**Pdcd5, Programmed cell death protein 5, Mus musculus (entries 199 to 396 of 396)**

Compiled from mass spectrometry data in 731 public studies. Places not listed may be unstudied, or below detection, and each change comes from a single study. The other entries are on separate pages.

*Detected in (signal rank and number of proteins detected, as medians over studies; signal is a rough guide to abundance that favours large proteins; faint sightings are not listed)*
  bone marrow-derived macrophages	rank 1500 of 4300 (12 studies, middle half 1100 to 1800)
  leukemia stem cells	rank 1800 of 6100 (2 studies, 1700 to 1800)
  motor cortex	rank 1000 of 2100 (1 study)
  forearm bone	rank 1800 of 6400 (1 study)
  dentate gyrus granule cell layer	rank 1400 of 3700 (1 study)
  J774A.1 cells	rank 1800 of 5900 (1 study)
  tibialis anterior muscle	rank 1200 of 2500 (2 studies, 390 to 1900)
  cardiac endothelial cells	rank 1100 of 2100 (1 study)
  reticulocytes	rank 1100 of 2000 (1 study)
  aorta	rank 1500 of 4000 (4 studies, 980 to 1900)
  brain endothelial cells	rank 1700 of 4900 (4 studies, 1400 to 2300)
  trachea	rank 850 of 1300 (1 study)
  corpus callosum	rank 1700 of 5100 (2 studies, 1100 to 2300)
  prefrontal cortex	rank 1800 of 5600 (4 studies, 1700 to 2800)
  brown adipose tissue	rank 1700 of 4700 (8 studies, middle half 1100 to 2200)
  liver	rank 1700 of 5100 (73 studies, middle half 1300 to 2200)
  pelvis	rank 1900 of 6100 (1 study)
  intestinal crypts	rank 1600 of 4100 (1 study)
  germinal vesicle oocytes	rank 1500 of 3800 (2 studies, 190 to 2800)
  MH22a cells	rank 2000 of 6300 (1 study)
  kidney glomerulus	rank 2300 of 8800 (1 study)
  RAW264.7 cells (Mus musculus with Streptococcus suis)	rank 1300 of 2800 (1 study)
  submandibular gland	rank 1600 of 3900 (1 study)
  brainstem	rank 1800 of 5000 (2 studies, 1200 to 2400)
  KP-1 cells	rank 1500 of 3600 (1 study)
  cortical cultures (Mus musculus with Human alphaherpesvirus 1)	rank 1600 of 4100 (1 study)
  thalamus	rank 2400 of 8800 (1 study)
  forepaw	rank 1500 of 3500 (1 study)
  monocytic MDSCs	rank 1100 of 1900 (1 study)
  pericytes	rank 1900 of 5000 (1 study)
  bone marrow-derived dendritic cells	rank 1400 of 2900 (2 studies, 1400 to 1500)
  MEF cells	rank 1900 of 5100 (1 study)
  bone marrow	rank 1800 of 4400 (4 studies, 760 to 3100)
  ventral mesencephalon	rank 1000 of 1500 (1 study)
  reprogrammed hepatocytes	rank 1700 of 3800 (1 study)
  immortalized macrophages	rank 1900 of 4900 (1 study)
  flexor digitorum brevis muscle	rank 1100 of 1700 (1 study)
  kidney	rank 2100 of 6000 (15 studies, middle half 1500 to 2600)
  spleen B cells	rank 2100 of 5900 (2 studies, 1600 to 2600)
  spinal cord macrophages	rank 2500 of 8400 (1 study)
  midbrain	rank 2000 of 5100 (1 study)
  colon	rank 1700 of 3900 (9 studies, middle half 1400 to 2300)
  tendon	rank 1700 of 3600 (1 study)
  synovial fluid cells	rank 1600 of 3100 (1 study)
  glomerulus	rank 2200 of 6100 (3 studies, 1200 to 2600)
  skin	rank 1500 of 2600 (4 studies, 1200 to 1700)
  alveolar type 2 cells	rank 1700 of 3700 (1 study)
  γδT17 cells	rank 2200 of 6100 (1 study)
  left atrium	rank 2100 of 5300 (2 studies, 1200 to 3000)
  glomeruli	rank 2800 of 9700 (1 study)
  heart infarct border zone	rank 1500 of 2900 (1 study)
  cerebrospinal fluid	rank 1400 of 2500 (2 studies, 960 to 1900)
  AML cells	rank 2200 of 5600 (1 study)
  right atrium	rank 2200 of 5500 (2 studies, 1200 to 3100)
  peritoneal exudate cells	rank 2000 of 4700 (1 study)
  B16 cells	rank 2200 of 5600 (1 study)
  lymph node T cells	rank 2500 of 7000 (1 study)
  hepatocytes	rank 2100 of 5300 (4 studies, 200 to 3800)
  bone marrow-derived macrophages (Mus musculus with Mycobacterium avium)	rank 1400 of 2100 (1 study)
  alveolar macrophages	rank 1900 of 4000 (1 study)
  Purkinje cells	rank 1500 of 2600 (1 study)
  small intestine	rank 2300 of 6000 (2 studies, 1900 to 2800)
  Hoxb8-derived neutrophils	rank 1900 of 3900 (1 study)
  back skin	rank 1800 of 3600 (1 study)
  LLC cells	rank 2300 of 5500 (1 study)
  neural retina	rank 2400 of 6200 (2 studies, 1300 to 3600)
  thoracic aorta	rank 2800 of 7900 (1 study)
  mixed forebrain culture	rank 1800 of 3300 (1 study)
  embryo head	rank 2700 of 7400 (1 study)
  retinal progenitor cells	rank 2200 of 4700 (1 study)
  muscle stem cells	rank 2400 of 5900 (2 studies, 1500 to 3300)
  colon (Mus musculus with Citrobacter rodentium)	rank 2200 of 4700 (1 study)
  hippocampal neurons	rank 2800 of 7300 (2 studies, 1500 to 4100)
  inhibitory forebrain neurons	rank 2000 of 3800 (1 study)
  induced regulatory T cells	rank 2100 of 3800 (1 study)
  cortical GFP-negative cells	rank 2100 of 3900 (2 studies, 1800 to 2400)
  colon epithelial cells	rank 2600 of 5800 (4 studies, 810 to 2700)
  visceral adipose tissue	rank 2700 of 6300 (2 studies, 2200 to 3200)
  aortic root	rank 1700 of 2400 (1 study)
  cancer-associated fibroblasts	rank 2500 of 5500 (1 study)
  liver sinusoidal endothelial cells	rank 2800 of 6500 (1 study)
  lung tumor	rank 2400 of 5000 (2 studies, 2300 to 2600)
  colon epithelium (Mus musculus with Citrobacter rodentium)	rank 2800 of 6300 (1 study)
  T-cell blasts	rank 2200 of 4100 (1 study)
  liver-recruited macrophages	rank 2400 of 4600 (1 study)
  intestinal epithelial cells	rank 3000 of 7300 (1 study)
  pancreatic ductal adenocarcinoma xenograft (Homo sapiens with Mus musculus)	rank 1900 of 2800 (1 study)
  ML-1 cells	rank 3000 of 7000 (1 study)
  cortical neurons (Mus musculus with West Nile virus)	rank 2500 of 4800 (1 study)
  cecum	rank 2400 of 4200 (1 study)
  adipose tissue	rank 3000 of 6500 (1 study)
  IMG microglial cells	rank 3300 of 7700 (2 studies, 2800 to 3800)
  circle of Willis	rank 2400 of 4000 (1 study)
  CLU177 cells	rank 2400 of 4100 (1 study)
  C2C12 cells	rank 3000 of 6100 (2 studies, 1300 to 4700)
  bone marrow inflammatory monocytes	rank 3300 of 6700 (1 study)
  NSC-34 cells	rank 3300 of 6300 (1 study)
  liver endothelial cells	rank 2600 of 4100 (1 study)
  distal colon	rank 3200 of 6000 (1 study)
  mammary xenograft tumor (Homo sapiens with Mus musculus)	rank 3800 of 8100 (1 study)
  subcutaneous adipose tissue	rank 3900 of 8700 (1 study)
  proximal colon	rank 3300 of 5900 (1 study)
  ileum	rank 3400 of 6100 (1 study)
  peritoneal mast cells	rank 3200 of 4700 (1 study)
  cortical astrocytes	rank 4100 of 6500 (1 study)
  blood myeloid cells	rank 4000 of 6000 (1 study)
  N9 microglia	rank 4100 of 6300 (1 study)
  kidney tubules	rank 4500 of 6600 (1 study)

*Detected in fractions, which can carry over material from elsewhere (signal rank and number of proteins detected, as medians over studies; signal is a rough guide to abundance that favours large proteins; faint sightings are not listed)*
  iKras PDAC cells, OOPS organic phase	rank 270 of 2600 (1 study)
  dental epithelium, nucleus	rank 240 of 2000 (1 study)
  cancer-associated fibroblasts, culture medium	rank 390 of 3400 (1 study)
  cytotoxic T cells, culture medium	rank 220 of 1000 (1 study)
  bone marrow, cytoplasm	rank 640 of 7300 (1 study)
  cortical neuron neurites, neurites	rank 600 of 4500 (1 study)
  MC38 cells, culture medium	rank 400 of 1800 (1 study)
  bone marrow neutrophils, neutrophil extracellular traps (Mus musculus with SFTS virus)	rank 640 of 4200 (1 study)
  cortical neuron soma, soma	rank 770 of 5800 (1 study)
  stem cells, chromatin	rank 680 of 4300 (1 study)
  embryonic stem cells, cytosol	rank 670 of 3300 (1 study)
  heart, decellularized extracellular matrix	rank 610 of 2600 (1 study)
  astrocytes, culture medium	rank 720 of 3400 (1 study)
  skeletal muscle, soluble fraction	rank 740 of 3100 (1 study)
  liver, extracellular matrix	rank 710 of 2800 (1 study)
  MH-S cells, extracellular vesicles	rank 890 of 4300 (1 study)
  mesothelial cells, cytosol	rank 1000 of 4200 (1 study)
  hepatic stellate cells, cytosol	rank 860 of 3100 (1 study)
  pancreatic cancer cells, culture medium	rank 830 of 2800 (1 study)
  pancreas, soluble fraction	rank 1000 of 4000 (1 study)
  bone marrow neutrophils, neutrophil extracellular traps	rank 1200 of 4600 (1 study)
  small intestinal epithelial cells, cytosol	rank 1400 of 4900 (1 study)
  lung, nuclear extract	rank 2000 of 7400 (1 study)
  kidney, nuclear extract	rank 2100 of 7200 (1 study)
  embryonic stem cells, chromatin	rank 2200 of 7900 (1 study)

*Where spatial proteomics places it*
  cytosol	E14TG2a cells
  cytoplasm	liver

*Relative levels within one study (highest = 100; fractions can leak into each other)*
  thymus 100, spleen 46, lung 31
  4-cell embryo 100, late 2-cell embryo 95, late 1-cell embryo 93, MII oocytes 81, down to blastocyst 31
  skeletal muscle 100, muscle-tendon junction 82, tendon 37
  skeletal muscle 100, heart 71, liver 53, kidney 41, down to spleen 8
  sciatic nerve 100, dorsal root ganglion 77, dorsal spinal cord 50, paw skin 36
  fractions of neural stem cells: cytosol 100, whole 61, nucleus 12
  fractions of 4T1 cells: large extracellular vesicles 100, blebbisomes 100, 2800 g pellet 71, small extracellular vesicles 56, down to motile vesicles 33

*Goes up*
  low-quality vs standard-quality feeder layer, medium at 16 h [conditioned medium of lethally irradiated mouse 3T3-J2 fibroblast feeder cells]: 2.8-fold (n=3)
  high-fat diet vs normal chow diet [aorta arch of adult male Ldlr-/- mice]: 2-fold (n=5)
  anti-IgM + anti-CD40 (40 h) vs naive [B cells purified from lymph nodes of adult C57BL/6 mice]: 1.5-fold (n=3)
  neonatal vs normal-hearing adult [cochleae of male BALB/c mice vs cochleae of adult male BALB/c mice]: 3.3-fold (n=3)
  day 3 vs day 0 of reprogramming, CYLD-deficient [mouse embryonic fibroblasts and early iPSC colonies during reprogramming with Yamanaka factors]: 2.2-fold (n=3)
  48 h of epiblast-like cell induction vs untreated [mouse embryonic stem cells (E14TG2a) differentiated towards epiblast-like cells]: 1.5-fold (n=4)
  4 weeks high-fat diet then 4 weeks chow vs 8 weeks regular chow [epididymal visceral white adipose tissue of mice]: 1.6-fold (n=5)
  Ssbp1 knockout vs control [ultrapure mitochondria isolated from hearts of 17-week-old mice]: 1.5-fold (n=5)
  LPS (6 h) vs untreated [immortalized mouse macrophages (wild type)]: 1.8-fold (n=3)
  LPS (24 h) vs untreated [immortalized mouse macrophages (wild type)]: 1.8-fold (n=3)
  LPS (6 h) vs untreated, in MARCKS knockout cells [immortalized mouse macrophages with CRISPR MARCKS knockout]: 2.1-fold (n=3)
  LPS (24 h) vs untreated, in MARCKS knockout cells [immortalized mouse macrophages with CRISPR MARCKS knockout]: 1.7-fold (n=3)
  24 h activation with anti-CD3/CD28 vs resting, young mice [naive CD4+ T cells purified from spleens of mice]: 1.6-fold (n=3)
  postnatal day 15 vs day 10 [oocytes isolated from mouse ovaries]: 1.5-fold (n=6)
  IFN-γ activation vs resting [phagosomes isolated from RAW264.7 mouse macrophages]: 2-fold (n=3)

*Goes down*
  low-quality vs standard-quality feeder layer, medium at 6 h [conditioned medium of lethally irradiated mouse 3T3-J2 fibroblast feeder cells]: 11-fold (n=3)
  anti-CD40 (40 h) vs naive [B cells purified from lymph nodes of adult C57BL/6 mice]: 2.3-fold (n=3)
  blastocyst vs full-grown oocyte [blastocysts from C57BL/6J female x PWK/PhJ male mice, cultured in vitro from 8-cell embryos vs full-grown oocytes of C57BL/6J female mice]: 4.4-fold (n=2)
  12 weeks high-fat diet vs chow diet, in wild type [brown adipose tissue of mice]: 1.4-fold (n=4)
  wild-type C. rodentium-attached cells (6 dpi) vs uninfected [EpCAM+ colonic epithelial cells sorted from distal colon of C57BL/6 mice]: 2.2-fold (n=3)
  CRM12 C. rodentium-attached cells (6 dpi) vs uninfected [EpCAM+ colonic epithelial cells sorted from distal colon of C57BL/6 mice]: 2.1-fold (n=3)
  C. rodentium-attached vs non-attached cells, wild-type infection at 6 dpi [EpCAM+ colonic epithelial cells sorted from distal colon of C57BL/6 mice]: 1.7-fold (n=3)
  C. rodentium-attached vs non-attached cells, CRM12 infection at 6 dpi [EpCAM+ colonic epithelial cells sorted from distal colon of C57BL/6 mice]: 1.6-fold (n=3)
  ZNG1 mutant vs wild type, both with Beng50 [cultured mouse cells with mutant ZNG1 vs cultured mouse cells with wild-type ZNG1]: 1.7-fold (n=4)
  day 4 neutrophils vs day 0 progenitors, control cells [neutrophils differentiated from mouse Hoxb8 cells for 4 days vs mouse Hoxb8 cell-derived progenitors, before differentiation]: 1.8-fold (n=3)
  NPLC0393 vs no NPLC0393, both with CCl4 [liver of male C57BL/6 mice]: 1.3-fold (n=3)
  4 weeks vs 1 week of age [liver of C57BL/6J mice]: 2.4-fold (n=10)
  Western diet with sugar water vs low-fat control diet [liver of adult male B6129SF1/J mice]: 2.5-fold (n=10)
  osmotic stress (sucrose 450 mosm/L, 24 h) vs control medium, both Bpgm knockdown [mouse embryonic fibroblast (MEF) cells]: 2-fold (n=5)
  cycloheximide vs control [mouse NIH/3T3 fibroblasts]: 2.6-fold (n=4)
  24 h 2D culture of primary hepatocytes vs whole liver [primary hepatocytes isolated from liver of adult male C57BL/6NTac mice and 2D-cultured vs liver of adult male C57BL/6NTac mice]: 3-fold (n=8)
  DMXAA (4 h) vs DMSO [serum-free conditioned medium of mouse RAW264.7 macrophage cells]: 2-fold (n=3)
  early diplotene vs late pachytene spermatocytes [sorted male germ cells from mouse testis]: 1.6-fold (n=3)
  fluvastatin pre-treatment vs none, both LPS + IL-4 in normal medium [splenic B cells from adult C57BL/6J mice]: 1.5-fold (n=4)
  NHWD870 (4 mg/kg, 3 weeks) vs untreated [testis of six-week-old male C57 mice]: 1.3-fold (n=3)

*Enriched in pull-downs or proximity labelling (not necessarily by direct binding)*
  APEX2-CDK3 proximity labeling vs control AAV [biotin-phenol proximity-labeled streptavidin pull-downs from AAV-infected primary mouse cortical neurons]: 5.8-fold (n=3)
  TUBA4A pull-down vs GFP alone [affinity pull-downs from cultured mouse cells]: 310-fold (n=8)
  anti-IgLON5 antibody-induced IgLON5 cluster proximity labeling vs control IgG labeling [primary hippocampal neurons from wild-type neonatal mice cultured to DIV12, biotinylated by antibody-guided proximity labeling]: 3.2-fold (n=4)
  Anxa1-Cre APEX2 pull-down vs Cre-negative control, Lrrk2 G2019S vehicle [streptavidin pull-downs of APEX2-biotinylated proteins from the striatum of adult mice with Anxa1-Cre-targeted dopamine axons]: 8.6-fold (n=3)

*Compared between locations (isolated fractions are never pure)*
  MoVes vs large EVs [extracellular vesicles from mouse 4T1 breast cancer cells]: 3.2-fold lower (n=3)
  brain capillary fraction vs whole brain lysate [Mus musculus]: 4.5-fold lower (n=4)
  isolated brain endothelial cells vs full brain tissue [Mus musculus]: 1.6-fold lower (n=4)
  RFP-positive vs reporter-negative cells [FACS-sorted cells from mouse embryonic stem cell-derived gastruloids]: 1.7-fold lower (n=3)
  kidney vs liver, ZT7 [Mus musculus nuclear extract]: 1.7-fold higher (n=3)
  lung vs liver, ZT7 [Mus musculus nuclear extract]: 2.3-fold higher (n=3)
  nucleus vs whole cell input [mouse neural stem cells]: 5.4-fold lower (n=4)
  nucleus vs cytosol [mouse neural stem cells]: 9-fold lower (n=4)
  sorted mast cells vs total peritoneal exudate cells [Mus musculus]: 3-fold lower (n=6)
  TIS vs parental cell lysate [Mus musculus T-cell blasts]: quantified only in CD8 T cells (n=3)
  exosomes vs parental cell lysate [Mus musculus T-cell blasts]: 2.2-fold lower (n=3)
  tendon vs central muscle [soleus muscle of mice, dissected into parts]: 2.7-fold lower (n=4)
  tendon vs muscle-tendon junction [soleus muscle of mice, dissected into parts]: 2.6-fold lower (n=4)
  thymus vs spleen [Mus musculus]: 1.9-fold higher (n=3)

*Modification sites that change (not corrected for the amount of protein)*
  S119 phosphorylation (P56812): chronic insulin vs untreated, both insulin-stimulated [mouse 3T3-L1 adipocytes differentiated in culture]: 1.9-fold higher (n=4)
  S119 phosphorylation (P56812): ErbB2 knock-in with ERRα knockout vs wild type [hearts of 15-week-old male FVB mice]: 1.5-fold higher (n=5)
  Y80 phosphotyrosine (P56812): Fgfr2 lacking exon 18 vs full-length Fgfr2 [mouse NMuMG mammary epithelial cells stably expressing the indicated construct]: 2.3-fold higher (n=3)